== Liver proteome of male BALB/c nude mice bearing SEKI melanoma xenografts versus tumour-free controls [1-235 of 471] ==

Male BALB/c nude mice carried a SEKI human melanoma xenograft, a model of severe cancer cachexia. Their livers were compared with those of tumour-free males. The xenograft is human, so the proteins measured here come from the mouse host liver.

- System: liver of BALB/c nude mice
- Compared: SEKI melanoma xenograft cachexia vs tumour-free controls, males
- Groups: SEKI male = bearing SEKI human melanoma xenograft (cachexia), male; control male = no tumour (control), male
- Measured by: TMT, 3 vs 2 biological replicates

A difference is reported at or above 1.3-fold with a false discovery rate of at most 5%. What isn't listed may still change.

Of 2532 proteins tested, 222 were higher and 249 lower in “SEKI male” than in “control male”.

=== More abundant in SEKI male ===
Orm2: 7.2x, 3/3 agree; Mt2: 5x, 3/3 agree; Mt1: 4.7x, 3/3 agree; Apcs: 4.1x, 3/3 agree; Saa2: 3.8x, 3/3 agree; Rbm3: 3.5x, 3/3 agree; Hp: 3.3x, 3/3 agree; Sult1e1: 3x, 3/3 agree; Scd1: 2.8x, 3/3 agree; Fgg: 2.7x, 3/3 agree; Prg4: 2.7x, 3/3 agree; Hpx: 2.6x, 3/3 agree; Fga: 2.5x, 3/3 agree; Isyna1: 2.5x, 3/3 agree; Lcn2: 2.4x, 3/3 agree; Fgb: 2.4x, 3/3 agree; Iap: 2.4x, 3/3 agree; Fgl1: 2.4x, 3/3 agree; Cyp17a1: 2.3x, 3/3 agree; Orm1: 2.3x, 3/3 agree; Mat1a: 2.3x, 3/3 agree; Saa1: 2.3x, 3/3 agree; Aspscr1: 2.2x, 3/3 agree; Flot2: 2.2x, 3/3 agree; Serpina3n: 2.2x, 3/3 agree.
Pds5a: 2.2x, 3/3 agree; Slc39a14: 2.2x, 3/3 agree; Tgm2: 2.1x, 3/3 agree; S100a11: 2.1x, 3/3 agree; Msmo1: 2.1x, 3/3 agree; Idi1: 2.1x, 3/3 agree; Tmem97: 2x, 3/3 agree; Itih4: 2x, 3/3 agree; C3: 2x, 3/3 agree; Fdps: 2x, 3/3 agree; Tmem176b: 2x, 3/3 agree; Itih3: 2x, 3/3 agree; Des: 1.9x, 3/3 agree; Ptpa: 1.9x, 3/3 agree; Ascc2: 1.9x, 3/3 agree; Cyp51a1: 1.9x, 3/3 agree; Tagln2: 1.9x, 3/3 agree; Cfh: 1.9x, 3/3 agree; Hrg: 1.9x, 3/3 agree; Acnat2: 1.9x, 3/3 agree; Sdc1: 1.9x, 3/3 agree; Prpsap1: 1.8x, 3/3 agree; Tat: 1.8x, 3/3 agree; Kng1: 1.8x, 3/3 agree; Cd302: 1.8x, 3/3 agree.
Sult1a1: 1.8x, 3/3 agree; Orm3: 1.8x, 3/3 agree; Pzp: 1.8x, 3/3 agree; S100a9: 1.8x, 3/3 agree; Serpine2: 1.8x, 3/3 agree; Lss: 1.8x, 3/3 agree; Serpina3g: 1.8x, 3/3 agree; Hmgcs1: 1.8x, 3/3 agree; Tapbpl: 1.7x, 3/3 agree; Nnmt: 1.7x, 3/3 agree; Rbp1: 1.7x, 3/3 agree; Mvk: 1.7x, 3/3 agree; Tf: 1.7x, 3/3 agree; Fabp4: 1.7x, 3/3 agree; Fabp5: 1.7x, 3/3 agree; Pmvk: 1.7x, 3/3 agree; Fn1: 1.7x, 3/3 agree; Apoa1: 1.7x, 3/3 agree; Cp: 1.7x, 3/3 agree; Gpcpd1: 1.7x, 3/3 agree; Ctsc: 1.7x, 3/3 agree; Arfgap1: 1.7x, 3/3 agree; Clca3a1: 1.7x, 3/3 agree; Clu: 1.7x, 3/3 agree; Ckb: 1.6x, 3/3 agree.
Mpeg1: 1.6x, 3/3 agree; As3mt: 1.6x, 3/3 agree; Cygb: 1.6x, 3/3 agree; Nsdhl: 1.6x, 3/3 agree; Nufip2: 1.6x, 3/3 agree; Mmab: 1.6x, 3/3 agree; Grn: 1.6x, 3/3 agree; Rdh11: 1.6x, 3/3 agree; Slmap: 1.6x, 3/3 agree; Urad: 1.6x, 3/3 agree; Sds: 1.6x, 3/3 agree; Dap: 1.6x, 3/3 agree; Mvp: 1.6x, 3/3 agree; Eif1a: 1.6x, 3/3 agree; Marcks: 1.6x, 3/3 agree; Ambp: 1.6x, 3/3 agree; Lrrfip1: 1.6x, 3/3 agree; Cpb2: 1.6x, 3/3 agree; Ccar2: 1.6x, 3/3 agree; Slc25a23: 1.6x, 3/3 agree; Fmo3: 1.6x, 3/3 agree; Dhcr7: 1.6x, 3/3 agree; Col18a1: 1.6x, 3/3 agree; Gosr2: 1.6x, 3/3 agree; Eppk1: 1.5x, 3/3 agree.
Ctsl: 1.5x, 3/3 agree; P4hb: 1.5x, 3/3 agree; Prkaca: 1.5x, 3/3 agree; Septin10: 1.5x, 3/3 agree; Sult2a2: 1.5x, 3/3 agree; Pdia4: 1.5x, 3/3 agree; Vtn: 1.5x, 3/3 agree; Cyp2b19: 1.5x, 3/3 agree; F10: 1.5x, 3/3 agree; Thbs1: 1.5x, 3/3 agree; S100a8: 1.5x, 3/3 agree; Calu: 1.5x, 3/3 agree; Mrpl44: 1.5x, 3/3 agree; Tgoln1: 1.5x, 3/3 agree; Calr: 1.5x, 3/3 agree; Coa6: 1.5x, 3/3 agree; Steap4: 1.5x, 3/3 agree.

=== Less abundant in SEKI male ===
Mup17: 8x, 3/3 agree; Mup1: 7.6x, 3/3 agree; Ca3: 5.8x, 3/3 agree; Mup20: 5x, 3/3 agree; Slco1a1: 4.4x, 3/3 agree; Rab5a: 4.2x, 3/3 agree; Cyp4a12a: 3.8x, 3/3 agree; Tap2: 3.8x, 3/3 agree.
Sult2a8: 3.7x, 3/3 agree; Hsd3b5: 3.5x, 3/3 agree; Inmt: 3.5x, 3/3 agree; Mup2: 3.5x, 3/3 agree; Ces3a: 3.5x, 3/3 agree; Cyp7b1: 3.4x, 3/3 agree; Tjp2: 3.4x, 3/3 agree; Gsta2: 3.3x, 3/3 agree.
Gstp1: 3x, 3/3 agree; Mup3: 3x, 3/3 agree; Nudt7: 3x, 3/3 agree; Fabp1: 2.7x, 3/3 agree; Ugt2b17: 2.6x, 3/3 agree; Ces1f: 2.6x, 3/3 agree; Keg1: 2.6x, 3/3 agree; Cyp1a2: 2.5x, 3/3 agree.
Slc22a1: 2.5x, 3/3 agree; Nat8: 2.5x, 3/3 agree; Aox3: 2.4x, 3/3 agree; Aldh3a2: 2.4x, 3/3 agree; Acsl1: 2.3x, 3/3 agree; Hspa1a: 2.2x, 3/3 agree; Ces1e: 2.2x, 3/3 agree; Cyp2a5: 2.2x, 3/3 agree.
Cyp4v2: 2.2x, 3/3 agree; Ephx1: 2.2x, 3/3 agree; Csad: 2.2x, 3/3 agree; Cyp2c40: 2.1x, 3/3 agree; Etnppl: 2.1x, 3/3 agree; Ephx2: 2.1x, 3/3 agree; Cyp4a12b: 2x, 3/3 agree; Pon1: 2x, 3/3 agree.
Selenbp2: 2x, 3/3 agree; Ces1d: 2x, 3/3 agree; Sord: 1.9x, 3/3 agree; Gclc: 1.9x, 3/3 agree; Cnot1: 1.9x, 3/3 agree; Pah: 1.9x, 3/3 agree; Ndufs3: 1.9x, 3/3 agree; RtcA: 1.9x, 3/3 agree.
Pdxk: 1.9x, 3/3 agree; Aldh1a1: 1.9x, 3/3 agree; Me1: 1.9x, 3/3 agree; Scp2: 1.9x, 3/3 agree; Gsta4: 1.9x, 3/3 agree; Hsd17b11: 1.8x, 3/3 agree; Ighg1: 1.8x, 3/3 agree; Ugt2a3: 1.8x, 3/3 agree.
Hsd3b3: 1.8x, 3/3 agree; Serpina3f: 1.8x, 3/3 agree; Cat: 1.8x, 3/3 agree; Cyp8b1: 1.8x, 3/3 agree; Lactb2: 1.8x, 3/3 agree; Oat: 1.8x, 3/3 agree; Pnkd: 1.8x, 3/3 agree; Cfi: 1.8x, 3/3 agree.
Gys2: 1.8x, 3/3 agree; Anxa3: 1.8x, 3/3 agree; Nat8f1: 1.7x, 3/3 agree; Mgll: 1.7x, 3/3 agree; Acaa1b: 1.7x, 3/3 agree; Fabp2: 1.7x, 3/3 agree; Sdr39u1: 1.7x, 3/3 agree; Akr1c6: 1.7x, 3/3 agree.
Selenbp1: 1.7x, 3/3 agree; Aadat: 1.7x, 3/3 agree; Cyp2c29: 1.7x, 3/3 agree; Abcg2: 1.7x, 3/3 agree; Gstm1: 1.7x, 3/3 agree; L2hgdh: 1.7x, 3/3 agree; Ppid: 1.7x, 3/3 agree; Akr1c18: 1.7x, 3/3 agree.
Fdx1: 1.7x, 3/3 agree; Col4a1: 1.7x, 3/3 agree; Mrps23: 1.7x, 3/3 agree; Grb2: 1.6x, 3/3 agree; Ehhadh: 1.6x, 3/3 agree; Alad: 1.6x, 3/3 agree; Rbp4: 1.6x, 3/3 agree; Cyp3a11: 1.6x, 3/3 agree.
Parva: 1.6x, 3/3 agree; Thrsp: 1.6x, 3/3 agree; Retsat: 1.6x, 3/3 agree; Ttc39c: 1.6x, 3/3 agree; Bdh1: 1.6x, 3/3 agree; Ugdh: 1.6x, 3/3 agree; Gsta3: 1.6x, 3/3 agree; Isoc1: 1.6x, 3/3 agree.
Cyp2e1: 1.6x, 3/3 agree; Abcc2: 1.6x, 3/3 agree; Fkbp4: 1.6x, 3/3 agree; G6pc1: 1.6x, 3/3 agree; Hagh: 1.6x, 3/3 agree; Cyp2f2: 1.6x, 3/3 agree; Aox1: 1.6x, 3/3 agree; Timm50: 1.5x, 3/3 agree.
Myh10: 1.5x, 3/3 agree; Abcd3: 1.5x, 3/3 agree; Eif4a2: 1.5x, 3/3 agree; Sorbs2: 1.5x, 3/3 agree; Dynll2: 1.5x, 3/3 agree; Mocs2: 1.5x, 3/3 agree; Ppm1g: 1.5x, 3/3 agree; Crot: 1.5x, 3/3 agree.
Igkc: 1.5x, 3/3 agree; Btd: 1.5x, 3/3 agree; Akap1: 1.5x, 3/3 agree; Ankfy1: 1.5x, 3/3 agree; Mif: 1.5x, 3/3 agree; Acot1: 1.5x, 3/3 agree.

Acute-phase proteins, including alpha-1-acid glycoprotein 2, serum amyloid P-component, serum amyloid A and fibrinogen chains, rise together with metallothioneins. Male-biased major urinary proteins fall by up to about eightfold, along with many phase I and II drug-metabolizing enzymes.